Protein abundance in the human THP-1 acute monocytic leukemia cell line [1-244 of 6118]

THP-1 is a human acute monocytic leukemia cell line that carries a KMT2A::MLLT3 (MLL-AF9) fusion and is widely used as a model of monocytes and KMT2A-rearranged AML. Cells were grown in RPMI 1640 with fetal bovine serum, lysed whole, digested with trypsin and measured by label-free mass spectrometry as part of a panel of leukemia cell lines.

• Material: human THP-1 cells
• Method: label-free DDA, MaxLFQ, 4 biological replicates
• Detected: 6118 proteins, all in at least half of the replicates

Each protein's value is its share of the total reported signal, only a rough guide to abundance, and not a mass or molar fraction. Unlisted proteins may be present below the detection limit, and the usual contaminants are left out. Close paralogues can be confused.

• ACTG1 [1.8%]
• EEF1A1/EEF1A1P5 [1.4%]
• HSP90AB1 [1.2%]
• GAPDH [0.98%]
• H2BC4/H2BC12/H2BC12L/… [0.93%]
• CAP1 [0.84%]
• P4HB [0.84%]
• HSPD1 [0.82%]
• ENO1 [0.79%]
• HSPA8 [0.74%]
• H2AC18/H2AC20 [0.72%]
• TUBB [0.7%]
• MYH9 [0.7%]
• TUBA1B [0.69%]
• PKM [0.68%]
• CALR [0.68%]
• ALDOA [0.58%]
• FASN [0.54%]
• HSP90B1 [0.51%]
• NCL [0.5%]
• HNRNPA2B1 [0.49%]
• VIM [0.48%]
• EEF2 [0.47%]
• PPIA [0.46%]
• HSPA5 [0.43%]
• LCP1 [0.43%]
• HNRNPU [0.4%]
• H4C1 [0.4%]
• PDIA3 [0.39%]
• ACTN4 [0.39%]
• FLNA [0.38%]
• H1-2 [0.37%]
• LGALS1 [0.37%]
• TPI1 [0.36%]
• CFL1 [0.36%]
• ATP5F1B [0.35%]
• HSP90AA1 [0.34%]
• HSPA9 [0.34%]
• PRKDC [0.33%]
• CANX [0.32%]
• HNRNPK [0.31%]
• ATP5F1A [0.31%]
• TPM3 [0.31%]
• NPM1 [0.31%]
• CLTC [0.3%]
• TKT [0.28%]
• HNRNPA1 [0.27%]
• TLN1 [0.27%]
• MDH2 [0.26%]
• CES1 [0.25%]
• PFN1 [0.25%]
• HNRNPM [0.25%]
• GANAB [0.24%]
• H3C15 [0.24%]
• RPN1 [0.23%]
• HSPB1 [0.23%]
• LMNB1 [0.23%]
• PGK1 [0.23%]
• LRPPRC [0.22%]
• LDHA [0.22%]
• PDIA6 [0.22%]
• PRDX1 [0.22%]
• XRCC6 [0.22%]
• LDHB [0.22%]
• HNRNPH1 [0.22%]
• MSN [0.21%]
• PGAM1 [0.21%]
• TRIM28 [0.21%]
• XRCC5 [0.21%]
• DDX5 [0.21%]
• CAT [0.2%]
• H1-5 [0.2%]
• ACLY [0.2%]
• YWHAE [0.2%]
• DYNC1H1 [0.2%]
• HNRNPL [0.2%]
• ARHGDIB [0.19%]
• KPNB1 [0.19%]
• HNRNPC [0.19%]
• PARP1 [0.19%]
• NME2 [0.19%]
• S100A9 [0.19%]
• SFPQ [0.19%]
• HNRNPA3 [0.19%]
• CLIC1 [0.19%]
• GPI [0.18%]
• CCT2 [0.18%]
• EIF4A1 [0.18%]
• CCT8 [0.18%]
• RBBP4 [0.18%]
• MCM3 [0.17%]
• CCT3 [0.17%]
• PPIB [0.17%]
• DHX9 [0.16%]
• STIP1 [0.16%]
• MCM6 [0.16%]
• TCP1 [0.16%]
• RNH1 [0.16%]
• PTBP1 [0.16%]
• PTMA [0.16%]
• TAGLN2 [0.15%]
• IQGAP1 [0.15%]
• PGD [0.15%]
• RPS3A [0.15%]
• CCT5 [0.15%]
• CCT6A [0.14%]
• SNRNP200 [0.14%]
• RPL3 [0.14%]
• TPT1 [0.14%]
• STMN1 [0.14%]
• S100A11 [0.14%]
• SYNCRIP [0.14%]
• RPS27A [0.14%]
• CSE1L [0.14%]
• ITGB2 [0.14%]
• PRDX6 [0.14%]
• RAN [0.14%]
• ACTN1 [0.14%]
• CCT4 [0.13%]
• EIF3A [0.13%]
• HNRNPD [0.13%]
• EEF1G [0.13%]
• RPS3 [0.13%]
• RPS4X [0.13%]
• PRDX3 [0.13%]
• MCM7 [0.13%]
• HMGB1/HMGB1P1 [0.13%]
• PDIA4 [0.13%]
• VCP [0.13%]
• ACTR3 [0.13%]
• SERBP1 [0.13%]
• HSPH1 [0.13%]
• HYOU1 [0.13%]
• MCM4 [0.13%]
• MATR3 [0.13%]
• AK2 [0.13%]
• PHGDH [0.13%]
• MTHFD1 [0.13%]
• TKTL1 [0.12%]
• HADHA [0.12%]
• CTPS1 [0.12%]
• AHNAK [0.12%]
• PRKCSH [0.12%]
• CORO1A [0.12%]
• CCT7 [0.12%]
• PA2G4 [0.12%]
• NASP [0.12%]
• EPRS1 [0.12%]
• GDI2 [0.12%]
• YWHAZ [0.12%]
• KHSRP [0.12%]
• RPS2 [0.12%]
• IDH2 [0.12%]
• WDR1 [0.12%]
• TALDO1 [0.12%]
• MOB4 [0.11%]
• ACTC1/ACTA1 [0.11%]
• TUBB4B [0.11%]
• PABPC1 [0.11%]
• SLC25A6 [0.11%]
• ANXA5 [0.11%]
• RACK1 [0.11%]
• RPL4 [0.11%]
• YBX1 [0.11%]
• ERP29 [0.11%]
• EZR [0.11%]
• IMPDH2 [0.11%]
• RPS5 [0.11%]
• PHB1 [0.11%]
• PCBP2 [0.11%]
• LMNA [0.11%]
• RPL6 [0.11%]
• EIF5A/EIF5AL1 [0.11%]
• VARS1 [0.11%]
• TOP2B [0.11%]
• EIF4G1 [0.11%]
• HSPA4 [0.11%]
• MCM5 [0.11%]
• RPLP2 [0.11%]
• ILF3 [0.1%]
• FLNB [0.1%]
• GSN [0.1%]
• TMSB4X [0.1%]
• CALM1 [0.1%]
• RPLP0/RPLP0P6 [0.1%]
• S100A8 [0.1%]
• MCM2 [0.1%]
• VDAC1 [0.1%]
• DDX39B [0.1%]
• MYL6 [0.1%]
• RPS19 [0.1%]
• PPP2R1A [0.099%]
• HSPE1 [0.099%]
• H2AZ2/H2AZ1 [0.099%]
• ATIC [0.099%]
• PRPF8 [0.098%]
• HNRNPR [0.098%]
• GSTP1 [0.097%]
• MACROH2A1 [0.097%]
• ANXA6 [0.097%]
• HMGB2 [0.097%]
• TUFM [0.096%]
• DDX21 [0.095%]
• YWHAB [0.094%]
• ESYT1 [0.094%]
• ANP32A [0.094%]
• RPL5 [0.093%]
• RPSA [0.093%]
• EEF1D [0.093%]
• IPO5 [0.092%]
• RPL7A [0.092%]
• PCBP1 [0.092%]
• RPN2 [0.092%]
• SF3B1 [0.092%]
• PARK7 [0.091%]
• CAPZB [0.09%]
• PLEC [0.089%]
• PCNA [0.089%]
• NAP1L1 [0.089%]
• ANXA2/ANXA2P2 [0.089%]
• YWHAG [0.089%]
• ATP1A1 [0.089%]
• SSB [0.089%]
• TOP1 [0.088%]
• S100A4 [0.088%]
• RPL12 [0.088%]
• HSPA1A [0.088%]
• RPL8 [0.086%]
• PAICS [0.086%]
• AARS1 [0.085%]
• RPL7 [0.085%]
• SHMT2 [0.085%]
• S100A6 [0.084%]
• RPL15 [0.083%]
• SRSF1 [0.083%]
• RPL10A [0.083%]
• DDX3X [0.082%]
• PTGES3 [0.082%]
• COPA [0.082%]
• GCN1 [0.082%]
• ECH1 [0.081%]
• PSMD2 [0.081%]
• RPS9 [0.081%]
• SND1 [0.081%]

The most abundant proteins are the usual cytoskeletal, glycolytic, chaperone and histone proteins of a proliferating cell line. Leukocyte plastin (LCP1) and liver carboxylesterase 1 (CES1) rank high, consistent with the monocytic character of this line.